## Omega-3 fatty acid desaturase fat-1 (fat-1) in Caenorhabditis elegans [Q9NEQ0]

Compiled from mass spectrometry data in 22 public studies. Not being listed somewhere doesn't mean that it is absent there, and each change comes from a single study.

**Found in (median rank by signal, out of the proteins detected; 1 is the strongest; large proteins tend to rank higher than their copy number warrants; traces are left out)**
• intestine; rank 200 of 2100 (1 study)
• whole animal; rank 700 of 5500 (2 studies, 590 to 810)
• whole body; rank 1200 of 5100 (5 studies, 730 to 2400)
• L4 larva; rank 1100 of 3800 (2 studies, 1000 to 1100)
• larva; rank 1000 of 3300 (1 study)
• gravid adult; rank 1100 of 3400 (1 study)
• adult worm; rank 900 of 2100 (1 study)
• gonad; rank 1100 of 2500 (1 study)
• whole organism; rank 1700 of 4500 (5 studies, 750 to 2200)
• young adult; rank 2000 of 4900 (3 studies, 730 to 2500)

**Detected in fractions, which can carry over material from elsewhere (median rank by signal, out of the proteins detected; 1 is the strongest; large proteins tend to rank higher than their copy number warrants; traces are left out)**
• L4 larva, mitochondria; rank 310 of 5900 (1 study)
• whole animal, polysomes; rank 500 of 2900 (1 study)

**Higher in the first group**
• whole daf-2(e1370) mutant Caenorhabditis elegans larvae | L3 larvae (exiting dauer) vs dauer larvae | quantified only in L3 larva (n=3)
• young adult Caenorhabditis elegans worms | vhl-1(ok161) mutant vs wild type | 4.8× (n=3)
• 1-day-old adult Caenorhabditis elegans wild-type worms | cisplatin (300 ug/ml, 6 h) vs untreated | 1.5× (n=4)

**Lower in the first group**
• single whole adult Caenorhabditis elegans worms | adult day 10 vs adult day 1 | quantified only in Day 1 (n=10)
• single whole adult Caenorhabditis elegans worms | adult day 5 vs adult day 1 | 8.1× (n=11)
• insoluble protein aggregates from Caenorhabditis elegans | day 6 vs day 0, wild type | 17× (n=3)
• whole Caenorhabditis elegans worms | ufd-3 mutant vs wild type | 1.8× (n=3)
• whole adult C. elegans worms | day 5 vs day 1 of adulthood, wild type | 5.7× (n=4)
• whole adult C. elegans worms | day 15 vs day 1 of adulthood, wild type | quantified only in WT day 1 (n=4)
• whole adult Caenorhabditis elegans worms fed E. coli HT115 | adult day 12 vs adult day 2, both control RNAi | 7.4× (n=5)
• whole wild-type Caenorhabditis elegans worms grown on E. coli | metformin (100 mM) vs untreated, in wild-type worms | 3.3× (n=3)

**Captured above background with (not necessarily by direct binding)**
• TurboID proximity-labelling pull-downs from adult Caenorhabditis elegans | TurboID::NPP-14 pull-down vs TurboID::PIE-1 3'UTR control | 20× (n=3)

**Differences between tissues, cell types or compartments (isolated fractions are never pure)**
• Caenorhabditis elegans | gonad vs intestine, single-worm tissue | 19× lower (n=6)
• Caenorhabditis elegans | gonad vs intestine, tissue pooled from five worms | 15× lower (n=4)
• Caenorhabditis elegans | gonad vs intestine | 9.9× lower (n=3)